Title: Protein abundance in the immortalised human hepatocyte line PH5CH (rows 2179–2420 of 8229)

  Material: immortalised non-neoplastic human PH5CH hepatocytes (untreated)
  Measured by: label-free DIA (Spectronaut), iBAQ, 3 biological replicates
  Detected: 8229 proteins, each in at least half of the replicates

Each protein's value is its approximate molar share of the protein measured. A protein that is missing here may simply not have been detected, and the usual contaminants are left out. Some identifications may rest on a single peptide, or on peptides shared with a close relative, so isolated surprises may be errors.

Gene name	Protein id	Protein name	Share (ppm)
CPSF3	Q9UKF6	Cleavage and polyadenylation specificity factor subunit 3	31
MMAB	Q96EY8	Corrinoid adenosyltransferase MMAB	31
MRPL39	Q9NYK5	Large ribosomal subunit protein mL39	31
ATG16L1	Q676U5	Autophagy-related protein 16-1	31
PLK1	P53350	Serine/threonine-protein kinase PLK1	31
RAP1A	P62834	Ras-related protein Rap-1A	31
MRPL1	Q9BYD6	Large ribosomal subunit protein uL1m	31
NUP98	P52948	Nuclear pore complex protein Nup98-Nup96	31
PTCD3	Q96EY7	Small ribosomal subunit protein mS39	30
POLD2	P49005	DNA polymerase delta subunit 2	30
MAGT1	Q9H0U3	Dolichyl-diphosphooligosaccharide--protein glycosyltransferase subunit MAGT1	30
PAM16	Q9Y3D7	Mitochondrial import inner membrane translocase subunit TIM16	30
IKBIP	Q70UQ0	Inhibitor of nuclear factor kappa-B kinase-interacting protein	30
ABCF3	Q9NUQ8	ATP-binding cassette sub-family F member 3	30
RNASEH2A	O75792	Ribonuclease H2 subunit A	30
STXBP2	Q15833	Syntaxin-binding protein 2	30
C1D	Q13901	Nuclear nucleic acid-binding protein C1D	30
ME1	P48163	NADP-dependent malic enzyme	30
VAV2	P52735	Guanine nucleotide exchange factor VAV2	30
MLF2	Q15773	Myeloid leukemia factor 2	30
NIP7	Q9Y221	60S ribosome subunit biogenesis protein NIP7 homolog	30
ALKBH5	Q6P6C2	RNA demethylase ALKBH5	30
GID8	Q9NWU2	Glucose-induced degradation protein 8 homolog	30
ITGAV	P06756	Integrin alpha-V	30
EXOSC10	Q01780	Exosome complex component 10	30
SPR	P35270	Sepiapterin reductase	30
KRR1	Q13601	KRR1 small subunit processome component homolog	30
VMA21	Q3ZAQ7	Vacuolar ATPase assembly integral membrane protein VMA21	30
AAR2	Q9Y312	Protein AAR2 homolog	30
EXOC7	Q9UPT5	Exocyst complex component 7	30
KIF2C	Q99661	Kinesin-like protein KIF2C	30
NFATC2IP	Q8NCF5	NFATC2-interacting protein	30
CMC2	Q9NRP2	COX assembly mitochondrial protein 2 homolog	30
DUSP23	Q9BVJ7	Dual specificity protein phosphatase 23	30
PHPT1	Q9NRX4	14 kDa phosphohistidine phosphatase	30
ATP6V1D	Q9Y5K8	V-type proton ATPase subunit D	30
NUP107	P57740	Nuclear pore complex protein Nup107	30
CNOT3	O75175	CCR4-NOT transcription complex subunit 3	30
RAD23A	P54725	UV excision repair protein RAD23 homolog A	30
GOLGA7	Q7Z5G4	Golgin subfamily A member 7	30
MOGS	Q13724	Mannosyl-oligosaccharide glucosidase	30
CASP7	P55210	Caspase-7	30
MOV10	Q9HCE1	Helicase MOV-10	30
NDUFS6	O75380	NADH dehydrogenase [ubiquinone] iron-sulfur protein 6, mitochondrial	30
SYPL1	Q16563	Synaptophysin-like protein 1	30
KIF2A	O00139	Kinesin-like protein KIF2A	30
LARP4B	Q92615	La-related protein 4B	30
CRELD1	Q96HD1	Protein disulfide isomerase CRELD1	30
NIPSNAP2	O75323	Protein NipSnap homolog 2	30
RAB22A	Q9UL26	Ras-related protein Rab-22A	29
ZPR1	O75312	Zinc finger protein ZPR1	29
NACAD	O15069	NAC-alpha domain-containing protein 1	29
DNPEP	Q9ULA0	Aspartyl aminopeptidase	29
SLC16A1	P53985	Monocarboxylate transporter 1	29
NCAPG	Q9BPX3	Condensin complex subunit 3	29
CDC34	P49427	Ubiquitin-conjugating enzyme E2 R1	29
FAM120A	Q9NZB2	Constitutive coactivator of PPAR-gamma-like protein 1	29
RUNX2	Q13950	Runt-related transcription factor 2	29
FN3KRP	Q9HA64	Ketosamine-3-kinase	29
ENOPH1	Q9UHY7	Enolase-phosphatase E1	29
PDS5A	Q29RF7	Sister chromatid cohesion protein PDS5 homolog A	29
SEC63	Q9UGP8	Translocation protein SEC63 homolog	29
GMPR2	Q9P2T1	GMP reductase 2	29
SUPT6H	Q7KZ85	Transcription elongation factor SPT6	29
CCDC106	Q9BWC9	Coiled-coil domain-containing protein 106	29
SLC25A22	Q9H936	Mitochondrial glutamate carrier 1	29
ATP5PF	P18859	ATP synthase peripheral stalk subunit F6, mitochondrial	29
ISYNA1	Q9NPH2	Inositol-3-phosphate synthase 1	29
PPP3CA	Q08209	Protein phosphatase 3 catalytic subunit alpha	29
PITPNA	Q00169	Phosphatidylinositol transfer protein alpha isoform	29
ARHGAP17	Q68EM7	Rho GTPase-activating protein 17	29
DNM1	Q05193	Dynamin-1	29
DHX16	O60231	Pre-mRNA-splicing factor ATP-dependent RNA helicase DHX16	29
VTI1B	Q9UEU0	Vesicle transport through interaction with t-SNAREs homolog 1B	29
RAB35	Q15286	Ras-related protein Rab-35	29
KATNA1	O75449	Katanin p60 ATPase-containing subunit A1	29
ASPSCR1	Q9BZE9	Tether containing UBX domain for GLUT4	29
RNF181	Q9P0P0	E3 ubiquitin-protein ligase RNF181	29
RAB3GAP1	Q15042	Rab3 GTPase-activating protein catalytic subunit	29
ECPAS	Q5VYK3	Proteasome adapter and scaffold protein ECM29	29
SCAMP2	O15127	Secretory carrier-associated membrane protein 2	29
BUD23	O43709	18S rRNA (guanine-N(7))-methyltransferase	29
PSMB8	P28062	Proteasome subunit beta type-8	29
PSMG3	Q9BT73	Proteasome assembly chaperone 3	29
LAS1L	Q9Y4W2	Ribosomal biogenesis protein LAS1L	29
SUPT5H	O00267	Transcription elongation factor SPT5	29
C8orf33	Q9H7E9	UPF0488 protein C8orf33	29
OGT	O15294	UDP-N-acetylglucosamine--peptide N-acetylglucosaminyltransferase 110 kDa subunit	29
C6orf132	Q5T0Z8	Uncharacterized protein C6orf132	29
CD47	Q08722	Leukocyte surface antigen CD47	29
MTHFD1L	Q6UB35	Monofunctional C1-tetrahydrofolate synthase, mitochondrial	29
METAP2	P50579	Methionine aminopeptidase 2	29
FKBP5	Q13451	Peptidyl-prolyl cis-trans isomerase FKBP5	29
EIF2B2	P49770	Translation initiation factor eIF2B subunit beta	29
CDCA5	Q96FF9	Sororin	29
WDR82	Q6UXN9	WD repeat-containing protein 82	29
RFC1	P35251	Replication factor C subunit 1	29
SUMF2	Q8NBJ7	Inactive C-alpha-formylglycine-generating enzyme 2	29
AASDHPPT	Q9NRN7	L-aminoadipate-semialdehyde dehydrogenase-phosphopantetheinyl transferase	29
SSU72	Q9NP77	RNA polymerase II subunit A C-terminal domain phosphatase SSU72	29
TRAPPC5	Q8IUR0	Trafficking protein particle complex subunit 5	29
SEC61A1	P61619	Protein transport protein Sec61 subunit alpha isoform 1	28
NECTIN2	Q92692	Nectin-2	28
RSL24D1	Q9UHA3	Probable ribosome biogenesis protein RLP24	28
NUBP2	Q9Y5Y2	Cytosolic Fe-S cluster assembly factor NUBP2	28
AFAP1	Q8N556	Actin filament-associated protein 1	28
UBAP2	Q5T6F2	Ubiquitin-associated protein 2	28
CC2D1A	Q6P1N0	Coiled-coil and C2 domain-containing protein 1A	28
PRIM2	P49643	DNA primase large subunit	28
TMEM97	Q5BJF2	Sigma intracellular receptor 2	28
PPP1R8	Q12972	Nuclear inhibitor of protein phosphatase 1	28
SPTLC1	O15269	Serine palmitoyltransferase 1	28
SMARCE1	Q969G3	SWI/SNF-related matrix-associated actin-dependent regulator of chromatin subfamily E member 1	28
NUDT4	Q9NZJ9	Diphosphoinositol polyphosphate phosphohydrolase 2	28
ESYT2	A0FGR8	Extended synaptotagmin-2	28
GOLPH3	Q9H4A6	Golgi phosphoprotein 3	28
RRP1	P56182	Ribosomal RNA processing protein 1 homolog A	28
STT3B	Q8TCJ2	Dolichyl-diphosphooligosaccharide--protein glycosyltransferase subunit STT3B	28
CYRIA	Q9H0Q0	CYFIP-related Rac1 interactor A	28
DDX24	Q9GZR7	ATP-dependent RNA helicase DDX24	28
TM9SF2	Q99805	Transmembrane 9 superfamily member 2	28
MMGT1	Q8N4V1	ER membrane protein complex subunit 5	28
IAH1	Q2TAA2	Isoamyl acetate-hydrolyzing esterase 1 homolog	28
MRPL19	P49406	Large ribosomal subunit protein bL19m	28
RPP30	P78346	Ribonuclease P protein subunit p30	28
THOC1	Q96FV9	THO complex subunit 1	28
OGFR	Q9NZT2	Opioid growth factor receptor	28
DCAF13	Q9NV06	DDB1- and CUL4-associated factor 13	28
GOSR2	O14653	Golgi SNAP receptor complex member 2	28
CHMP4A	Q9BY43	Charged multivesicular body protein 4a	28
ISY1	Q9ULR0	Pre-mRNA-splicing factor ISY1 homolog	28
PI4K2A	Q9BTU6	Phosphatidylinositol 4-kinase type 2-alpha	28
LYRM4	Q9HD34	LYR motif-containing protein 4	28
LAMC1	P11047	Laminin subunit gamma-1	28
SLAIN2	Q9P270	SLAIN motif-containing protein 2	28
GBA1	P04062	Lysosomal acid glucosylceramidase	28
CAVIN2	O95810	Caveolae-associated protein 2	28
F11R	Q9Y624	Junctional adhesion molecule A	28
ERBIN	Q96RT1	Erbin	28
NDUFS2	O75306	NADH dehydrogenase [ubiquinone] iron-sulfur protein 2, mitochondrial	28
ARL6IP4	Q66PJ3	ADP-ribosylation factor-like protein 6-interacting protein 4	28
INF2	Q27J81	Inverted formin-2	28
SCYL1	Q96KG9	N-terminal kinase-like protein	28
HSDL2	Q6YN16	Hydroxysteroid dehydrogenase-like protein 2	28
PON2	Q15165	Serum paraoxonase/arylesterase 2	28
WASL	O00401	Actin nucleation-promoting factor WASL	27
SGPL1	O95470	Sphingosine-1-phosphate lyase 1	27
SNF8	Q96H20	Vacuolar-sorting protein SNF8	27
TRAPPC1	Q9Y5R8	Trafficking protein particle complex subunit 1	27
BRD4	O60885	Bromodomain-containing protein 4	27
UBE2R2	Q712K3	Ubiquitin-conjugating enzyme E2 R2	27
ABHD14B	Q96IU4	Putative protein-lysine deacylase ABHD14B	27
CLPTM1	O96005	Putative lipid scramblase CLPTM1	27
URB2	Q14146	Unhealthy ribosome biogenesis protein 2 homolog	27
POLA2	Q14181	DNA polymerase alpha subunit B	27
MZT2B	Q6NZ67	Mitotic-spindle organizing protein 2B	27
LMO7	Q8WWI1	LIM domain only protein 7	27
DDRGK1	Q96HY6	DDRGK domain-containing protein 1	27
DNAJB12	Q9NXW2	DnaJ homolog subfamily B member 12	27
RPS6KA3	P51812	Ribosomal protein S6 kinase alpha-3	27
ZFPL1	O95159	Zinc finger protein-like 1	27
WASHC3	Q9Y3C0	WASH complex subunit 3	27
AP1B1	Q10567	AP-1 complex subunit beta-1	27
ACOT1	Q86TX2	Acyl-coenzyme A thioesterase 1	27
POLD1	P28340	DNA polymerase delta catalytic subunit	27
LAMB1	P07942	Laminin subunit beta-1	27
MRPL53	Q96EL3	Large ribosomal subunit protein mL53	27
RWDD4	Q6NW29	RWD domain-containing protein 4	27
MRPL46	Q9H2W6	Large ribosomal subunit protein mL46	27
AK5	Q9Y6K8	Adenylate kinase isoenzyme 5	27
TOR1AIP2	Q8NFQ8	Torsin-1A-interacting protein 2	27
COX7C	P15954	Cytochrome c oxidase subunit 7C, mitochondrial	27
ASF1B	Q9NVP2	Histone chaperone ASF1B	27
NAPG	Q99747	Gamma-soluble NSF attachment protein	27
ZC3H14	Q6PJT7	Zinc finger CCCH domain-containing protein 14	27
RNF20	Q5VTR2	E3 ubiquitin-protein ligase BRE1A	27
RMDN3	Q96TC7	Regulator of microtubule dynamics protein 3	27
DNAJB6	O75190	DnaJ homolog subfamily B member 6	27
PLRG1	O43660	Pleiotropic regulator 1	27
METAP1	P53582	Methionine aminopeptidase 1	27
CISD1	Q9NZ45	CDGSH iron-sulfur domain-containing protein 1	27
HSPA4L	O95757	Heat shock 70 kDa protein 4L	27
FTSJ3	Q8IY81	pre-rRNA 2'-O-ribose RNA methyltransferase FTSJ3	27
ATP2B1	P20020	Plasma membrane calcium-transporting ATPase 1	27
ANAPC7	Q9UJX3	Anaphase-promoting complex subunit 7	27
FIS1	Q9Y3D6	Mitochondrial fission 1 protein	27
TRIP10	Q15642	Cdc42-interacting protein 4	27
RPAP3	Q9H6T3	RNA polymerase II-associated protein 3	26
C1orf52	Q8N6N3	UPF0690 protein C1orf52	26
ARHGEF1	Q92888	Rho guanine nucleotide exchange factor 1	26
NCK1	P16333	SH2/SH3 adapter protein NCK1	26
FAHD1	Q6P587	Oxaloacetate tautomerase FAHD1, mitochondrial	26
IWS1	Q96ST2	Protein IWS1 homolog	26
WDR55	Q9H6Y2	WD repeat-containing protein 55	26
PRKAA1	Q13131	5'-AMP-activated protein kinase catalytic subunit alpha-1	26
CCN2	P29279	CCN family member 2	26
BPHL	Q86WA6	Serine hydrolase BPHL	26
GTF2A1	P52655	Transcription initiation factor IIA subunit 1	26
FLYWCH2	Q96CP2	FLYWCH family member 2	26
RBBP9	O75884	Serine hydrolase RBBP9	26
DCTN5	Q9BTE1	Dynactin subunit 5	26
NUMB	P49757	Protein numb homolog	26
HDAC2	Q92769	Histone deacetylase 2	26
MORF4L1	Q9UBU8	Mortality factor 4-like protein 1	26
PLS1	Q14651	Plastin-1	26
VPS25	Q9BRG1	Vacuolar protein-sorting-associated protein 25	26
DYNLL2	Q96FJ2	Dynein light chain 2, cytoplasmic	26
HEXA	P06865	Beta-hexosaminidase subunit alpha	26
ZNF444	Q8N0Y2	Zinc finger protein 444	26
NDUFA10	O95299	NADH dehydrogenase [ubiquinone] 1 alpha subcomplex subunit 10, mitochondrial	26
CEP170	Q5SW79	Centrosomal protein of 170 kDa	26
ANKFY1	Q9P2R3	Rabankyrin-5	26
NOC2L	Q9Y3T9	Nucleolar complex protein 2 homolog	26
THUMPD1	Q9NXG2	THUMP domain-containing protein 1	26
AKT1S1	Q96B36	Proline-rich AKT1 substrate 1	26
HMGCS2	P54868	Hydroxymethylglutaryl-CoA synthase, mitochondrial	26
SMARCB1	Q12824	SWI/SNF-related matrix-associated actin-dependent regulator of chromatin subfamily B member 1	26
UPF3B	Q9BZI7	Regulator of nonsense transcripts 3B	26
PICALM	Q13492	Phosphatidylinositol-binding clathrin assembly protein	26
MAFF	Q9ULX9	Transcription factor MafF	26
PIH1D1	Q9NWS0	PIH1 domain-containing protein 1	26
AKAP12	Q02952	A-kinase anchor protein 12	26
KIF22	Q14807	Kinesin-like protein KIF22	26
HDGFL2	Q7Z4V5	Hepatoma-derived growth factor-related protein 2	26
NRF1	Q16656	Nuclear respiratory factor 1	26
ABCD3	P28288	ATP-binding cassette sub-family D member 3	26
RAP2C	Q9Y3L5	Ras-related protein Rap-2c	26
ADAM10	O14672	Disintegrin and metalloproteinase domain-containing protein 10	26
RPS27A	P62979	Ubiquitin-ribosomal protein eS31 fusion protein	26
HOOK3	Q86VS8	Protein Hook homolog 3	26
YARS2	Q9Y2Z4	Tyrosine--tRNA ligase, mitochondrial	26
MDC1	Q14676	Mediator of DNA damage checkpoint protein 1	26
RAB27A	P51159	Ras-related protein Rab-27A	26
SPATS2L	Q9NUQ6	SPATS2-like protein	26
PRPSAP2	O60256	Phosphoribosyl pyrophosphate synthase-associated protein 2	26
WDR12	Q9GZL7	Ribosome biogenesis protein WDR12	26
MRE11	P49959	Double-strand break repair protein MRE11	26
DLG1	Q12959	Disks large homolog 1	26
RAP2B	P61225	Ras-related protein Rap-2b	26
SNTB2	Q13425	Beta-2-syntrophin	26
DNAJC19	Q96DA6	Mitochondrial import inner membrane translocase subunit TIM14	26
TMED4	Q7Z7H5	Transmembrane emp24 domain-containing protein 4	26